# Pancreas peptidome of C57BL/6J mice on high-fat versus low-fat diet

C57BL/6J mice were fed either a high-fat diet, which induces obesity and insulin resistance, or a matched low-fat diet. Pancreas was heat-stabilized at dissection, and native peptides below a molecular weight cut-off were identified with an enzyme-unspecific search. The comparison reflects changes in the endogenous peptide pool, which includes processed hormones and breakdown fragments of tissue proteins.

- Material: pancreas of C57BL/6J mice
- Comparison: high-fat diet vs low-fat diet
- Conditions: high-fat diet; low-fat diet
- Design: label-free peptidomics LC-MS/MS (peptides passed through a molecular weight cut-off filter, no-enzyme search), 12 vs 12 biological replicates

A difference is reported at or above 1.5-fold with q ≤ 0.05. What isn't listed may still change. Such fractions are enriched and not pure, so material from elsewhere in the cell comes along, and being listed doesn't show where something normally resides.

Of 506 proteins tested, 7 were higher and 5 lower in “high-fat diet” than in “low-fat diet”.

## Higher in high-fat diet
- Rpl8, Large ribosomal subunit protein uL2 [P62918] [3.2x, 12/12 agree]
- Sycn, Syncollin [Q8VCK7] [2.9x, 12/12 agree]
- Nars1, Asparagine--tRNA ligase, cytoplasmic [Q8BP47] [2.9x, 11/12 agree]
- Apoa2, Apolipoprotein A-II [P09813] [2.8x, 12/12 agree]
- Cpb1, Carboxypeptidase B [B2RS76] [1.9x, 12/12 agree]
- Cela3b, Chymotrypsin-like elastase family member 3B [Q9CQ52] [1.9x, 12/12 agree]
- Cpa1, Carboxypeptidase A1 [Q7TPZ8] [1.6x, 12/12 agree]

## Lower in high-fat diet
- Zg16, Zymogen granule membrane protein 16 [Q8K0C5] [5.9x, 4/4 agree]
- Serpina3k, Serine protease inhibitor A3K [P07759] [5.2x, 7/7 agree]
- Eif4ebp2, Eukaryotic translation initiation factor 4E-binding protein 2 [P70445] [3.6x, 2/2 agree]
- Eef1b, Elongation factor 1-beta [O70251] [2.3x, 12/12 agree]
- Pm20d2, Xaa-Arg dipeptidase [A3KG59] [2x, 11/12 agree]

Several changes involve acinar secretory proteins. Syncollin, carboxypeptidases A1 and B and elastase 3B are higher on the high-fat diet, while zymogen granule protein 16 is lower. A similar shift appears in leptin receptor-deficient db/db pancreas, which suggests a link to obesity in general. Apolipoprotein A-II and Serpina3k are plasma proteins, so their changes may reflect blood content rather than pancreatic cells.